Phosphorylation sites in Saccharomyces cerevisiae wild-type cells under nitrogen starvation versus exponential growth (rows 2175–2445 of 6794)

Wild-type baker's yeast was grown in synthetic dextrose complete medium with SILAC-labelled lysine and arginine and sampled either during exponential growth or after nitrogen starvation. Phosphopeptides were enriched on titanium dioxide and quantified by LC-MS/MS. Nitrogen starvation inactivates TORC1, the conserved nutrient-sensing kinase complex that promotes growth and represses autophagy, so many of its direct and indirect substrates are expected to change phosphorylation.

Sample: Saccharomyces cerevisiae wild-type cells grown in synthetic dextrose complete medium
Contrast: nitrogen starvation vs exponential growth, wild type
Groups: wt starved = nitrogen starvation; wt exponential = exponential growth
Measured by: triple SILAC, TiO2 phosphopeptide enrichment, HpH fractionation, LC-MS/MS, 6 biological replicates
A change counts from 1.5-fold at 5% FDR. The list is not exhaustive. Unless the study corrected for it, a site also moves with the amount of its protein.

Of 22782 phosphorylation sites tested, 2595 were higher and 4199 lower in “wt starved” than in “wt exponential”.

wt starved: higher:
Ribosome assembly 1 protein (RSA1 S172) [Q08932]: 2.2-fold, 6/6 agree, q=1e-06; Small ribosomal subunit protein eS28B (RPS28B S3) [P0C0X0]: 2.2-fold, 3/3 agree, q=0.02; Histone promoter control protein 2 (HPC2 S83) [Q01448]: 2.2-fold, 6/6 agree, q=1e-05; Ribosome assembly 1 protein (RSA1 S176) [Q08932]: 2.2-fold, 4/5 agree, q=0.04; Uncharacterized protein YOR020W-A (YOR020W-A S56) [Q3E824]: 2.2-fold, 3/3 agree, q=0.001; Glycerol uptake/efflux facilitator protein (FPS1 S209) [P23900]: 2.2-fold, 5/6 agree, q=0.007; Protein HBT1 (HBT1 S218) [Q07653]: 2.2-fold, 5/5 agree, q=3e-05; Sphingoid long chain base kinase 5 (LCB5 S54) [Q06147]: 2.2-fold, 6/6 agree, q=2e-06; Membrane-anchored lipid-binding protein LAM4 (LAM4 S45) [P38800]: 2.2-fold, 6/6 agree, q=6e-07; Uncharacterized protein YEL043W (YEL043W S501) [P32618]: 2.2-fold, 6/6 agree, q=9e-07; Methylenetetrahydrofolate reductase 1 (MET12 S362) [P46151]: 2.2-fold, 6/6 agree, q=0.0002; Mediator of RNA polymerase II transcription subunit 15 (GAL11 S789) [P19659]: 2.2-fold, 6/6 agree, q=0.0009; Serine/threonine-protein kinase KIN2 (KIN2 S615) [P13186]: 2.2-fold, 6/6 agree, q=8e-07; Transcription initiation factor IIF subunit alpha (TFG1 S41) [P41895]: 2.2-fold, 6/6 agree, q=2e-05; RNA-binding protein VTS1 (VTS1 S14) [Q08831]: 2.2-fold, 6/6 agree, q=6e-07; GTP cyclohydrolase 1 (FOL2 T15) [P51601]: 2.2-fold, 5/5 agree, q=0.007; Eisosome protein 1 (EIS1 S752) [Q05050]: 2.2-fold, 6/6 agree, q=3e-05; Phospholipase D1 (SPO14 S20) [P36126]: 2.2-fold, 3/3 agree, q=0.001; Eukaryotic translation initiation factor 5B (FUN12 T902) [P39730]: 2.2-fold, 2/2 agree, q=0.004; Verprolin (VRP1 S703) [P37370]: 2.2-fold, 6/6 agree, q=0.0004; Osmolarity two-component system protein SSK1 (SSK1 T184) [Q07084]: 2.2-fold, 5/5 agree, q=4e-06.
Low affinity vacuolar monovalent cation/H(+) antiporter (VNX1 S110) [P42839]: 2.2-fold, 6/6 agree, q=2e-05; Probable serine/threonine-protein kinase KKQ8 (KKQ8 S100) [P36004]: 2.2-fold, 4/4 agree, q=0.002; Uncharacterized protein YPL039W (YPL039W T260) [Q03080]: 2.2-fold, 2/2 agree, q=0.004; Vacuolar fusion protein MON1 (MON1 S79) [P53129]: 2.2-fold, 3/3 agree, q=0.0005; Altered inheritance of mitochondria protein 21 (AIM21 S14) [P40563]: 2.2-fold, 5/5 agree, q=2e-05; Bud site selection protein 14 (BUD14 S97) [P27637]: 2.2-fold, 6/6 agree, q=6e-07; Nitrogen permease regulator 3 (NPR3 S315) [P38742]: 2.2-fold, 5/6 agree, q=0.05; Flavin carrier protein 1 (FLC1 S635) [Q08967]: 2.1-fold, 6/6 agree, q=6e-07; Pyridoxamine 5'-phosphate oxidase homolog (YPR172W T103) [Q06608]: 2.1-fold, 6/6 agree, q=7e-05; Protein STE12 (STE12 S391) [P13574]: 2.1-fold, 2/2 agree, q=0.004; Protein ECM21 (ECM21 S1030) [P38167]: 2.1-fold, 6/6 agree, q=6e-07; Respiration factor 2 (RSF2 S303) [P46974]: 2.1-fold, 6/6 agree, q=2e-06; Eukaryotic initiation factor 4F subunit p150 (TIF4631 S522) [P39935]: 2.1-fold, 6/6 agree, q=2e-06; Uncharacterized vacuolar membrane protein YNL115C (YNL115C S222) [P53925]: 2.1-fold, 2/2 agree, q=0.004; Osmolarity two-component system protein SSK1 (SSK1 S668) [Q07084]: 2.1-fold, 2/2 agree, q=0.004; Transcription factor SPN1 (SPN1 S118) [Q06505]: 2.1-fold, 6/6 agree, q=1e-06; Protein SPP41 (SPP41 T959) [P38904]: 2.1-fold, 3/3 agree, q=0.003; Osmolarity two-component system protein SSK1 (SSK1 S186) [Q07084]: 2.1-fold, 6/6 agree, q=6e-07; Major facilitator superfamily domain-containing protein YCR023C (YCR023C S605) [P25351]: 2.1-fold, 6/6 agree, q=0.0003; Protein BOP2 (BOP2 S383) [Q06150]: 2.1-fold, 5/5 agree, q=0.0001; Membrane-anchored lipid-binding protein LAM4 (LAM4 S252) [P38800]: 2.1-fold, 4/4 agree, q=4e-05.
Serine/threonine-protein kinase STE20 (STE20 S456) [Q03497]: 2.1-fold, 6/6 agree, q=1e-06; Styryl dye vacuolar localization protein 3 (SVL3 S795) [Q03088]: 2.1-fold, 6/6 agree, q=2e-06; Protein MLF3 (MLF3 Y295) [P32047]: 2.1-fold, 6/6 agree, q=1e-06; Probable GTPase-activating protein GYL1 (GYL1 S124) [Q04322]: 2.1-fold, 6/6 agree, q=0.001; Heat shock protein STI1 (STI1 T37) [P15705]: 2.1-fold, 2/2 agree, q=0.03; Inositol polyphosphate multikinase (ARG82 S97) [P07250]: 2.1-fold, 6/6 agree, q=6e-07; HMG2-induced ER-remodeling protein 1 (HER1 T1130) [Q12276]: 2.1-fold, 6/6 agree, q=2e-06; E3 ubiquitin-protein ligase RSP5 (RSP5 S754) [P39940]: 2.1-fold, 2/2 agree, q=0.004; Serine/threonine-protein phosphatase PP-Z1 (PPZ1 S250) [P26570]: 2.1-fold, 6/6 agree, q=0.0002; Protein HOS4 (HOS4 T700) [P40480]: 2.1-fold, 6/6 agree, q=7e-05; Antiviral helicase SKI2 (SKI2 S147) [P35207]: 2.1-fold, 3/3 agree, q=0.0004; Translation initiation factor RLI1 (RLI1 S349) [Q03195]: 2.1-fold, 6/6 agree, q=2e-06; Ergosteryl-beta-glucosidase (EGH1 T610) [P40566]: 2.1-fold, 3/3 agree, q=0.0004; EH domain-containing and endocytosis protein 1 (EDE1 T631) [P34216]: 2.1-fold, 3/3 agree, q=0.05; Protein phosphatase type 2A regulatory subunit RTS3 (RTS3 S237) [P53289]: 2.1-fold, 6/6 agree, q=0.0008; 6-phosphofructo-2-kinase 1 (PFK26 S644) [P40433]: 2.1-fold, 6/6 agree, q=6e-07; Protein ECM21 (ECM21 S527) [P38167]: 2.1-fold, 6/6 agree, q=6e-07; Altered inheritance rate of mitochondria protein 29 (AIM29 S78) [P36154]: 2.1-fold, 5/5 agree, q=4e-06; General transcriptional corepressor TUP1 (TUP1 T223) [P16649]: 2.1-fold, 6/6 agree, q=2e-06; Nitrogen permease regulator 2 (NPR2 S362) [P39923]: 2.1-fold, 6/6 agree, q=6e-07; Transcriptional regulatory protein PHO23 (PHO23 S260) [P50947]: 2.1-fold, 3/3 agree, q=0.03.
RNA polymerase II degradation factor 1 (DEF1 S118) [P35732]: 2.1-fold, 2/2 agree, q=0.004; eIF-2-alpha kinase GCN2 (GCN2 S761) [P15442]: 2.1-fold, 6/6 agree, q=1e-06; Serine/threonine-protein kinase RIM15 (RIM15 S1542) [P43565]: 2.1-fold, 6/6 agree, q=8e-06; Protein TEM1 (TEM1 S236) [P38987]: 2.1-fold, 2/2 agree, q=0.008; Histidine permease (HIP1 S45) [P06775]: 2.1-fold, 6/6 agree, q=9e-05; 5'-3' exoribonuclease 1 (XRN1 S368) [P22147]: 2.1-fold, 3/3 agree, q=0.0004; Protein transport protein SEC31 (SEC31 T1050) [P38968]: 2.1-fold, 6/6 agree, q=0.0005; Paxillin-like protein 1 (PXL1 S485) [P36166]: 2.1-fold, 6/6 agree, q=0.0002; E3 ubiquitin-protein ligase HEL2 (HEL2 S546) [Q05580]: 2.1-fold, 6/6 agree, q=2e-06; Aspartyl aminopeptidase 4 (APE4 S401) [P38821]: 2.1-fold, 3/3 agree, q=0.004; Protein DAL82 (DAL82 S100) [P21705]: 2.1-fold, 2/2 agree, q=0.004; Putative cation exchanger YDL206W (YDL206W S476) [Q12424]: 2.1-fold, 6/6 agree, q=2e-05; Uncharacterized protein YBR085C-A (YBR085C-A S15) [O43137]: 2.1-fold, 5/5 agree, q=0.002; Histone-lysine N-methyltransferase, H3 lysine-4 specific (SET1 T659) [P38827]: 2.1-fold, 6/6 agree, q=2e-05; Serine/threonine-protein phosphatase PP-Z2 (PPZ2 T185) [P33329]: 2.1-fold, 6/6 agree, q=0.0001; BEM1-interacting protein 1 (BOI1 S605) [P38041]: 2.1-fold, 6/6 agree, q=9e-05; PHO85 cyclin-7 (PCL7 S69) [P40186]: 2.1-fold, 6/6 agree, q=7e-07; Kelch repeat-containing protein 1 (KEL1 S647) [P38853]: 2.1-fold, 6/6 agree, q=1e-06; General negative regulator of transcription subunit 3 (NOT3 S324) [P06102]: 2.1-fold, 6/6 agree, q=0.0009; Ergosteryl-beta-glucosidase (EGH1 S618) [P40566]: 2.1-fold, 3/3 agree, q=0.0004; Nitrogen network kinase 1 (NNK1 S243) [P36003]: 2.1-fold, 2/2 agree, q=0.005.
Bud site selection protein 8 (BUD8 S147) [P41698]: 2.1-fold, 6/6 agree, q=3e-06; Transcription regulatory protein SNF2 (SNF2 T379) [P22082]: 2.1-fold, 2/2 agree, q=0.004; Mitotic check point protein BFA1 (BFA1 S454) [P47113]: 2.1-fold, 6/6 agree, q=7e-07; Inositol hexakisphosphate kinase 1 (KCS1 S55) [Q12494]: 2.1-fold, 6/6 agree, q=3e-05; Histone deacetylase RPD3 (RPD3 T6) [P32561]: 2.1-fold, 3/3 agree, q=0.002; Na(+)/H(+) antiporter (NHA1 T490) [Q99271]: 2.1-fold, 6/6 agree, q=4e-06; Na(+)/H(+) antiporter (NHA1 T449) [Q99271]: 2.1-fold, 5/5 agree, q=0.0006; ATP-dependent RNA helicase DBP5 (DBP5 S69) [P20449]: 2.1-fold, 4/4 agree, q=0.001; Low affinity vacuolar monovalent cation/H(+) antiporter (VNX1 S13) [P42839]: 2.1-fold, 6/6 agree, q=4e-05; Kelch repeat-containing protein 2 (KEL2 S531) [P50090]: 2.1-fold, 5/5 agree, q=0.003; Trehalose synthase complex regulatory subunit TSL1 (TSL1 S129) [P38427]: 2.1-fold, 3/3 agree, q=0.0007; Serine/threonine-protein phosphatase PP-Z1 (PPZ1 S239) [P26570]: 2.1-fold, 4/4 agree, q=0.009; DNA topoisomerase 2 (TOP2 S1305) [P06786]: 2.1-fold, 3/3 agree, q=0.007; Probable serine/threonine-protein kinase KKQ8 (KKQ8 S37) [P36004]: 2.1-fold, 6/6 agree, q=7e-07; mRNA 3'-end-processing protein RNA14 (RNA14 S4) [P25298]: 2.1-fold, 4/4 agree, q=0.009; Heat shock protein STI1 (STI1 S248) [P15705]: 2.1-fold, 2/2 agree, q=0.03; Serine/threonine-protein kinase VHS1 (VHS1 S371) [Q03785]: 2.1-fold, 2/2 agree, q=0.004; DUB-associated factor 1 (DUF1 T728) [Q99247]: 2.1-fold, 6/6 agree, q=6e-06; Serine/threonine-protein phosphatase PP-Z2 (PPZ2 T37) [P33329]: 2.1-fold, 6/6 agree, q=0.004; Pre-mRNA-splicing ATP-dependent RNA helicase PRP28 (PRP28 T55) [P23394]: 2.1-fold, 2/2 agree, q=0.004; Protein ROD1 (ROD1 S641) [Q02805]: 2.1-fold, 6/6 agree, q=3e-06.
Ino eighty subunit 1 (IES1 T516) [P43579]: 2.1-fold, 5/5 agree, q=8e-05; Proteasome activator BLM10 (BLM10 S36) [P43583]: 2.1-fold, 4/4 agree, q=0.05; Serine/threonine-protein kinase SKY1 (SKY1 S362) [Q03656]: 2.1-fold, 6/6 agree, q=1e-06; Serine/threonine-protein kinase PRR1 (PRR1 Y8) [P28708]: 2.1-fold, 2/2 agree, q=0.005; Transcriptional regulatory protein DOT6 (DOT6 S569) [P40059]: 2.1-fold, 6/6 agree, q=0.002; Probable glucose transporter HXT5 (HXT5 S15) [P38695]: 2.1-fold, 5/5 agree, q=0.002; ATP-dependent 6-phosphofructokinase subunit alpha (PFK1 S523) [P16861]: 2.1-fold, 4/4 agree, q=0.0006; Protein FMP42 (FMP42 S238) [Q04991]: 2.1-fold, 6/6 agree, q=3e-06; General amino acid permease AGP1 (AGP1 S87) [P25376]: 2.1-fold, 5/6 agree, q=0.05; Tricalbin-1 (TCB1 S1135) [Q12466]: 2.1-fold, 6/6 agree, q=4e-06; Reticulon-like protein 2 (RTN2 S245) [Q12443]: 2.1-fold, 6/6 agree, q=5e-06; Epsin-4 (ENT4 T179) [Q07872]: 2.1-fold, 3/3 agree, q=0.0006; Protein ZDS2 (ZDS2 S696) [P54786]: 2.1-fold, 2/2 agree, q=0.005; SMY2 homolog 2 (SYH1 T309) [Q02875]: 2.1-fold, 4/4 agree, q=0.002; SNF1-activating kinase 1 (SAK1 S31) [P38990]: 2.1-fold, 3/3 agree, q=0.0008; Vacuolar amino acid transporter 4 (AVT4 T53) [P50944]: 2.1-fold, 6/6 agree, q=2e-06; Chromatin structure-remodeling complex subunit RSC2 (RSC2 S247) [Q06488]: 2.1-fold, 6/6 agree, q=0.0003; Arrestin-related trafficking adapter 5 (ART5 S158) [P53244]: 2.1-fold, 5/5 agree, q=0.0003; mRNA stability protein IGO1 (IGO1 S145) [P53897]: 2.1-fold, 3/3 agree, q=0.0004; Negative regulator of RAS-cAMP pathway (MKS1 S129) [P34072]: 2.1-fold, 5/5 agree, q=6e-06; Eukaryotic initiation factor 4F subunit p130 (TIF4632 T189) [P39936]: 2.1-fold, 6/6 agree, q=1e-06.
Regulatory protein ADR1 (ADR1 S371) [P07248]: 2.1-fold, 4/4 agree, q=4e-05; DNA topoisomerase 2 (TOP2 T3) [P06786]: 2.1-fold, 6/6 agree, q=9e-05; Transcriptional activator/repressor GIS1 (GIS1 S115) [Q03833]: 2.1-fold, 2/2 agree, q=0.005; Probable glucose transporter HXT5 (HXT5 S51) [P38695]: 2.1-fold, 4/4 agree, q=0.0005; BEM1-interacting protein 2 (BOI2 S474) [P39969]: 2.1-fold, 2/2 agree, q=0.005; 6-phosphogluconolactonase-like protein 1 (SOL1 S68) [P50278]: 2.1-fold, 6/6 agree, q=0.0004; Endonuclease NBR9 (NBR9 S63) [Q08954]: 2.1-fold, 6/6 agree, q=5e-06; Probable glucose transporter HXT5 (HXT5 T20) [P38695]: 2.1-fold, 3/3 agree, q=0.0004; Protein SDS24 (SDS24 S447) [P38314]: 2.1-fold, 6/6 agree, q=0.0005.

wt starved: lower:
Protein EAP1 (EAP1 T372) [P36041]: 2.9-fold, 6/6 agree, q=3e-06; Serine/threonine-protein kinase KSP1 (KSP1 S814) [P38691]: 2.9-fold, 3/3 agree, q=0.01; BEM1-interacting protein 2 (BOI2 T388) [P39969]: 2.9-fold, 5/5 agree, q=6e-06; Serine/threonine-protein kinase MPS1 (MPS1 S336) [P54199]: 2.9-fold, 6/6 agree, q=2e-05; Autophagy-related protein 13 (ATG13 S429) [Q06628]: 2.9-fold, 5/5 agree, q=0.005; ADP-ribosylation factor GTPase-activating protein GLO3 (GLO3 T340) [P38682]: 2.9-fold, 6/6 agree, q=2e-07; Histone promoter control protein 2 (HPC2 S388) [Q01448]: 2.9-fold, 6/6 agree, q=3e-07; Vacuolar segregation protein 7 (VAC7 S193) [P53950]: 2.9-fold, 2/2 agree, q=0.02; Glycerol uptake/efflux facilitator protein (FPS1 S134) [P23900]: 2.9-fold, 4/4 agree, q=0.002; Protein NBA1 (NBA1 T141) [Q08229]: 2.9-fold, 5/5 agree, q=1e-05.
Autophagy-related protein 13 (ATG13 S554) [Q06628]: 2.9-fold, 6/6 agree, q=6e-07; Inositol hexakisphosphate kinase 1 (KCS1 S607) [Q12494]: 2.9-fold, 3/3 agree, q=0.0006; General negative regulator of transcription subunit 3 (NOT3 S446) [P06102]: 2.9-fold, 6/6 agree, q=5e-06; Uncharacterized protein YEL043W (YEL043W T926) [P32618]: 2.9-fold, 5/6 agree, q=0.007; Protein STB3 (STB3 S146) [Q12427]: 2.9-fold, 6/6 agree, q=9e-06; Trehalose synthase complex regulatory subunit TPS3 (TPS3 S977) [P38426]: 2.8-fold, 6/6 agree, q=0.004; Transcription initiation factor IIE subunit beta (TFA2 S52) [P36145]: 2.8-fold, 6/6 agree, q=1e-06; Nuclear polyadenylated RNA-binding protein 4 (HRP1 S3) [Q99383]: 2.8-fold, 6/6 agree, q=5e-05; Negative regulator of sporulation MDS3 (MDS3 T676) [P53094]: 2.8-fold, 6/6 agree, q=0.0003; Inositol hexakisphosphate kinase 1 (KCS1 S638) [Q12494]: 2.8-fold, 2/2 agree, q=0.003.
RNA-binding protein NAB6 (NAB6 S448) [Q03735]: 2.8-fold, 6/6 agree, q=6e-05; SRP-independent targeting protein 1 (SND1 S715) [Q04007]: 2.8-fold, 5/5 agree, q=0.0001; Axial budding pattern protein 2 (AXL2 S734) [P38928]: 2.8-fold, 6/6 agree, q=2e-07; Target of rapamycin complex 1 subunit TCO89 (TCO89 S288) [Q08921]: 2.8-fold, 6/6 agree, q=4e-05; Cell wall assembly regulator SMI1 (SMI1 S350) [P32566]: 2.8-fold, 2/2 agree, q=0.004; Serine/threonine-protein kinase MPS1 (MPS1 S50) [P54199]: 2.8-fold, 4/4 agree, q=0.009; Protein NBA1 (NBA1 S138) [Q08229]: 2.8-fold, 6/6 agree, q=4e-05; Vacuolar calcium ion transporter (VCX1 T5) [Q99385]: 2.8-fold, 6/6 agree, q=4e-07; GTPase-activating protein GYP1 (GYP1 T49) [Q08484]: 2.8-fold, 3/3 agree, q=0.002; Eukaryotic translation initiation factor 3 subunit A (RPG1 T938) [P38249]: 2.8-fold, 6/6 agree, q=2e-07.
Weak acid resistance protein 1 (WAR1 S132) [Q03631]: 2.8-fold, 5/5 agree, q=0.0004; Protein SKG3 (SKG3 S27) [Q06315]: 2.8-fold, 6/6 agree, q=4e-05; Nucleoporin NUP159 (NUP159 T827) [P40477]: 2.8-fold, 6/6 agree, q=9e-06; DNA polymerase alpha catalytic subunit A (POL1 S121) [P13382]: 2.8-fold, 6/6 agree, q=2e-05; Uncharacterized protein YLR363W-A (YLR363W-A S51) [Q3E747]: 2.8-fold, 6/6 agree, q=8e-07; Kinetochore-associated protein NNF1 (NNF1 S115) [P47149]: 2.8-fold, 4/4 agree, q=0.04; Suppressor protein STM1 (STM1 S95) [P39015]: 2.8-fold, 2/2 agree, q=0.003; Serine/threonine-protein kinase TDA1 (TDA1 S6) [Q03533]: 2.8-fold, 6/6 agree, q=0.002; RHO1 GDP-GTP exchange protein 2 (ROM2 S303) [P51862]: 2.8-fold, 5/5 agree, q=2e-05; Serine/threonine-protein kinase KSP1 (KSP1 S815) [P38691]: 2.8-fold, 2/2 agree, q=0.003.
Transcriptional regulatory protein TOD6 (TOD6 S300) [P34219]: 2.8-fold, 6/6 agree, q=2e-06; Negative regulator of sporulation MDS3 (MDS3 S1207) [P53094]: 2.8-fold, 6/6 agree, q=2e-06; Protein SPA2 (SPA2 T613) [P23201]: 2.8-fold, 5/5 agree, q=1e-05; Transcriptional regulatory protein DOT6 (DOT6 S554) [P40059]: 2.8-fold, 2/2 agree, q=0.003; Protein KRI1 (KRI1 S46) [P42846]: 2.8-fold, 3/3 agree, q=0.004; 20S rRNA accumulation protein 4 (TSR4 S208) [P25040]: 2.8-fold, 3/3 agree, q=0.002; Ribosome production factor 1 (RPF1 T69) [P38805]: 2.8-fold, 6/6 agree, q=0.0002; Vacuolar segregation protein 7 (VAC7 S689) [P53950]: 2.8-fold, 2/2 agree, q=0.003; Protein SST2 (SST2 S13) [P11972]: 2.8-fold, 2/2 agree, q=0.003; GTPase-interacting component 2 (GIC2 S334) [Q06648]: 2.8-fold, 5/5 agree, q=3e-06.
Protein MLF3 (MLF3 S14) [P32047]: 2.8-fold, 6/6 agree, q=3e-07; Protein AFR1 (AFR1 S79) [P33304]: 2.8-fold, 6/6 agree, q=2e-06; Ino eighty subunit 2 (IES2 S148) [P40154]: 2.8-fold, 3/3 agree, q=0.001; APC/C activator protein CDH1 (CDH1 S200) [P53197]: 2.8-fold, 2/2 agree, q=0.003; Protein STB1 (STB1 S343) [P42845]: 2.8-fold, 5/5 agree, q=1e-05; WD repeat-containing protein YMR102C (YMR102C S709) [Q03177]: 2.8-fold, 6/6 agree, q=8e-06; Protein ROD1 (ROD1 S813) [Q02805]: 2.8-fold, 6/6 agree, q=0.008; DBF2 kinase activator protein MOB1 (MOB1 T85) [P40484]: 2.8-fold, 6/6 agree, q=3e-07; Protein SPT23 (SPT23 S595) [P35210]: 2.8-fold, 2/2 agree, q=0.003; GTPase-interacting component 2 (GIC2 S337) [Q06648]: 2.8-fold, 6/6 agree, q=3e-07.
Tyrosine-protein phosphatase MSG5 (MSG5 S406) [P38590]: 2.8-fold, 6/6 agree, q=0.01; Serine/threonine-protein kinase PKH3 (PKH3 T760) [Q03306]: 2.8-fold, 6/6 agree, q=4e-06; Serine/threonine-protein kinase HAL4/SAT4 (SAT4 T73) [P25333]: 2.8-fold, 3/3 agree, q=0.002; Arrestin-related trafficking adapter 3 (ALY2 S201) [P47029]: 2.8-fold, 6/6 agree, q=5e-06; 20S rRNA accumulation protein 4 (TSR4 S151) [P25040]: 2.8-fold, 6/6 agree, q=6e-07; Transcription factor IIIA (PZF1 S28) [P39933]: 2.8-fold, 6/6 agree, q=2e-06; DNA damage checkpoint protein 1 (DDC1 S469) [Q08949]: 2.8-fold, 3/3 agree, q=0.01; EST/SMG-like protein 2 (ESL2 S126) [P36168]: 2.8-fold, 6/6 agree, q=0.0003; MAP kinase kinase MKK1/SSP32 (MKK1 T76) [P32490]: 2.8-fold, 3/3 agree, q=0.04; Exportin-1 (CRM1 S386) [P30822]: 2.8-fold, 2/2 agree, q=0.003.
Mitochondrial acidic protein MAM33 (MAM33 T17) [P40513]: 2.8-fold, 2/2 agree, q=0.01; Kinetochore-associated protein DSN1 (DSN1 S240 and/or S243) [P40568]: 2.8-fold, 3/3 agree, q=0.0002; Serine/threonine-protein kinase PRR1 (PRR1 T13) [P28708]: 2.8-fold, 6/6 agree, q=2e-06; Zinc finger protein YER130C (YER130C S88) [P39959]: 2.8-fold, 6/6 agree, q=8e-07; Serine/threonine-protein kinase GIN4 (GIN4 T462) [Q12263]: 2.8-fold, 6/6 agree, q=9e-07; Protein ROD1 (ROD1 S687) [Q02805]: 2.8-fold, 3/3 agree, q=0.0002; Protein SIC1 (SIC1 T45) [P38634]: 2.8-fold, 3/3 agree, q=0.03; Protein STB1 (STB1 T209) [P42845]: 2.8-fold, 3/3 agree, q=0.002; MAP kinase kinase PBS2 (PBS2 S41) [P08018]: 2.8-fold, 5/5 agree, q=3e-06; Protein HLR1 (HLR1 S235) [Q04429]: 2.8-fold, 3/3 agree, q=0.04.
Arginine metabolism regulation protein I (ARG80 S34) [P07249]: 2.8-fold, 5/5 agree, q=0.0002; Protein BNI1 (BNI1 S305) [P41832]: 2.8-fold, 6/6 agree, q=0.0002; GTPase-activating protein GYP1 (GYP1 S107) [Q08484]: 2.8-fold, 6/6 agree, q=7e-07; Eukaryotic translation initiation factor 3 subunit A (RPG1 T929) [P38249]: 2.8-fold, 6/6 agree, q=4e-05; Uncharacterized protein YJR107C-A (YJR107C-A S17) [P0CT86]: 2.8-fold, 2/2 agree, q=0.003; Cyclin-dependent kinase inhibitor FAR1 (FAR1 S91) [P21268]: 2.8-fold, 3/3 agree, q=0.02; Arrestin-related trafficking adapter 6 (ALY1 S568) [P36117]: 2.8-fold, 6/6 agree, q=0.002; Serine/threonine-protein kinase MPS1 (MPS1 S5) [P54199]: 2.8-fold, 5/5 agree, q=4e-06; BEM1-interacting protein 1 (BOI1 S659) [P38041]: 2.8-fold, 6/6 agree, q=4e-06; GTPase-interacting component 2 (GIC2 S213) [Q06648]: 2.8-fold, 6/6 agree, q=2e-06.
Serine/threonine-protein kinase PTK2/STK2 (PTK2 S775) [P47116]: 2.8-fold, 6/6 agree, q=5e-07; Protein RER1 (RER1 S105) [P25560]: 2.8-fold, 3/3 agree, q=0.0005; Bud site selection protein 4 (BUD4 T7) [P47136]: 2.8-fold, 4/4 agree, q=0.02; Protein FDO1 (FDO1 S332) [P40214]: 2.8-fold, 4/4 agree, q=1e-05; Actin cytoskeleton-regulatory complex protein PAN1 (PAN1 S717) [P32521]: 2.8-fold, 4/4 agree, q=0.002; Uncharacterized protein YOL036W (YOL036W S425) [Q08206]: 2.8-fold, 6/6 agree, q=4e-07; 6-phosphofructo-2-kinase 2 (PFK27 S158) [Q12471]: 2.8-fold, 6/6 agree, q=8e-07; Valine/tyrosine/tryptophan amino-acid permease 1 (TAT1 S20) [P38085]: 2.8-fold, 6/6 agree, q=3e-07; Vacuolar transporter chaperone 3 complex subunit 3 (VTC3 S589) [Q02725]: 2.8-fold, 6/6 agree, q=3e-07; Chitin synthase 1 (CHS1 S346) [P08004]: 2.8-fold, 6/6 agree, q=1e-05.
Transcriptional regulatory protein RXT3 (RXT3 S29) [Q07458]: 2.8-fold, 3/3 agree, q=0.007; Nucleoporin POM34 (POM34 S284) [Q12445]: 2.8-fold, 5/5 agree, q=5e-05; Mitochondrial MYO2 receptor-related protein 1 (MMR1 S224) [Q06324]: 2.8-fold, 6/6 agree, q=4e-05; Histone promoter control protein 2 (HPC2 S307) [Q01448]: 2.8-fold, 6/6 agree, q=4e-07; Protein SPA2 (SPA2 T1060) [P23201]: 2.8-fold, 6/6 agree, q=1e-05; Bypass of stop codon protein 2 (BSC2 T180) [Q05611]: 2.8-fold, 6/6 agree, q=1e-06; Uncharacterized protein YDR239C (YDR239C S305) [Q03780]: 2.8-fold, 4/4 agree, q=0.0003; Protein kinase C-like 1 (PKC1 S623) [P24583]: 2.8-fold, 6/6 agree, q=9e-06; Arrestin-related trafficking adapter 3 (ALY2 S582) [P47029]: 2.8-fold, 5/6 agree, q=0.03; Protein DSE3 (DSE3 S21) [Q08729]: 2.7-fold, 4/4 agree, q=7e-05.
Protein HLR1 (HLR1 T59) [Q04429]: 2.7-fold, 5/5 agree, q=0.001; Trehalose synthase complex regulatory subunit TPS3 (TPS3 S965) [P38426]: 2.7-fold, 2/2 agree, q=0.004; WW domain-containing protein WWM1 (WWM1 T78) [P43582]: 2.7-fold, 5/5 agree, q=2e-06; Translationally-controlled tumor protein homolog (TMA19 S15) [P35691]: 2.7-fold, 4/4 agree, q=5e-05; Target of rapamycin complex 1 subunit TCO89 (TCO89 S743) [Q08921]: 2.7-fold, 4/4 agree, q=0.0005; Alanine aminotransferase, mitochondrial (ALT1 S79) [P52893]: 2.7-fold, 2/2 agree, q=0.008; Serine/threonine-protein kinase MPS1 (MPS1 S306) [P54199]: 2.7-fold, 3/3 agree, q=0.0002; Plasma membrane ATPase 1 (PMA1 S9) [P05030]: 2.7-fold, 2/2 agree, q=0.003; Protein ROD1 (ROD1 S124) [Q02805]: 2.7-fold, 2/2 agree, q=0.003; Serine/threonine-protein kinase DBF20 (DBF20 S54) [P32328]: 2.7-fold, 6/6 agree, q=0.0009.
Protein MLF3 (MLF3 S321) [P32047]: 2.7-fold, 5/5 agree, q=0.005; RNA-binding protein NAB6 (NAB6 T1069) [Q03735]: 2.7-fold, 5/6 agree, q=0.006; GTPase-activating protein GYP3 (MSB3 S617) [P48566]: 2.7-fold, 5/5 agree, q=0.008; Bromodomain-containing factor 2 (BDF2 S57) [Q07442]: 2.7-fold, 2/2 agree, q=0.003; Protein VHS2 (VHS2 S84) [P40463]: 2.7-fold, 6/6 agree, q=2e-06; Serine/threonine-protein kinase STE20 (STE20 S206) [Q03497]: 2.7-fold, 6/6 agree, q=0.0007; ADP-ribosylation factor-binding protein GGA2 (GGA2 S6) [P38817]: 2.7-fold, 2/2 agree, q=0.003; Nonsense-mediated mRNA decay protein 5 (NMD5 S78) [P46970]: 2.7-fold, 3/3 agree, q=0.02; E3 ubiquitin-protein ligase UBR1 (UBR1 S1938) [P19812]: 2.7-fold, 6/6 agree, q=8e-06; G1/S-specific cyclin CLN2 (CLN2 S417) [P20438]: 2.7-fold, 5/5 agree, q=0.0009.
Uncharacterized protein YLR149C (YLR149C S723) [Q99296]: 2.7-fold, 6/6 agree, q=5e-07; Forkhead transcription factor HCM1 (HCM1 T39) [P25364]: 2.7-fold, 6/6 agree, q=0.02; Uncharacterized protein YOR342C (YOR342C S277) [Q12182]: 2.7-fold, 5/5 agree, q=6e-05; Coiled-coil domain-containing protein YLR146W-A (YLR146W-A S12) [Q2V2P1]: 2.7-fold, 3/3 agree, q=0.003; Protein GLC8 (GLC8 T104) [P41818]: 2.7-fold, 2/2 agree, q=0.003; Ribosome-interacting GTPase 2 (RBG2 S364) [P53295]: 2.7-fold, 6/6 agree, q=9e-07.